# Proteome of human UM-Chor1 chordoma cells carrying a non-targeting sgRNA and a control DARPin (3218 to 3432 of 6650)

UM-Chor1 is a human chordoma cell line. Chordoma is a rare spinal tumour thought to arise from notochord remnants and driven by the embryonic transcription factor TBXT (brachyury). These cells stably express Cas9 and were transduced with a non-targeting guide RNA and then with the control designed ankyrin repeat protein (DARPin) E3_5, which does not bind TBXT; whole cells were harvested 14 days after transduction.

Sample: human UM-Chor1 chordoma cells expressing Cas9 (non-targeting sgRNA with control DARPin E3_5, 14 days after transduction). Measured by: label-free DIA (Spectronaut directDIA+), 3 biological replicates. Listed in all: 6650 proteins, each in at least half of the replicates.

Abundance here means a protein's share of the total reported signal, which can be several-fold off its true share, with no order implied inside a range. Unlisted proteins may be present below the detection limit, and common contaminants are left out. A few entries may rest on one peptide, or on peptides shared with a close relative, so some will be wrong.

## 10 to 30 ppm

ABCF3
ACADSB
ACKR3
ADAM10
AHCYL2
AKAP12
ANK3
ANKRD28
ARHGEF17
ARMC10
ASCC1
ATP5F1D
ATP7A
ATPAF1
ATRIP
ATXN2
BAG5
BCL10
BUD23
BUD31
C17orf75
C1GALT1C1
C2orf49
CALCOCO2
CAMSAP2
CARS2
CCDC134
CCDC43
CD81
CDC23
CDK4
CDK9
CHAC2
CHCHD2
CIAO2B
CMPK2
COG1
COG3
CRYL1
CRYZL1
CWC15
CYP11B2
DCAF8
DHRS4
DNAAF5
DNAJB4
DNAJC5
DOCK7
DR1
DUSP12
EHHADH
EIF2B2
ELOVL7
ELP1
EMC9
ERI1
FAF1
FAM83G
FAR1
GABARAP
GAN
GET1
GPAT3
GPKOW
GPR108
GTPBP2
HEXIM1
HOOK3
HSD17B7
IMP3
ITSN2
LDLR
LIG4
LIMA1
LPIN3
LRRC8A
LYRM7
MACF1
MAP3K20
MBLAC2
MCMBP
MEAK7
METTL5
MGAT2
MGAT5
MICOS13
MIX23
MRPL20
MRPL27
MRPL3
MRPL34
MRPL54
MRPS24
MTARC2
NCAPG
NDUFAF3
NDUFS1
NDUFV1
NECAP1
NELFE
NFS1
NRBP2
NUDT1
NUMB
NUP35
OGFOD1
OSBPL11
OSBPL1A
P2RX4
PANK2
PANK4
PAXX
PCDHGC3
PGGT1B
PGM2L1
PGS1
PIK3C2A
PKN1
PLEKHA1
PLEKHB2
PLPP1
PLXNA2
POP4
POTEI
PPIE
PPM1H
PPT1
PRKACB
PRKD2
PRP4K
PSAP
PSMG4
PTDSS1
PTS
PUS1
PUS7
PYCR2
R3HCC1
RAB8B
RABGAP1
RABL2A/RABL2B
RAPGEF2
RBBP5
RBM27
RBMS1
RCC1L
RELB
RMND1
RNGTT
RPL36A
RPL7L1
SCFD2
SCRN3
SDF2
SH2D4A
SIRT2
SLC12A4
SLC29A1
SLC37A3
SLC38A10
SLC38A7
SLC4A1AP
SMAD3
SMARCD2
SMCHD1
SMG8
SPOUT1
SREK1
SRGAP1
SRRM1
SSH1
STEAP3
SYMPK
TAF15
TBC1D22A
TBC1D4
TFB1M
TGFBI
THOC2
TIMM13
TIMM29
TLCD4
TMED1
TMEM128
TMEM209
TMEM50A
TNS1
TOM1L2
TOR1B
TPPP
TRIP4
TUBAL3
TXNIP
TYMS
UBASH3B
UBE4A
UNC119
UNC13B
USE1
USP32
VAMP3
VASP
VMA12
VTI1A
VTI1B
WASH3P/WASH2P
WDR36
WDR48
WDR6
WDR70
WDR74
YTHDF2
ZC3H11A
ZC3H15
ZNFX1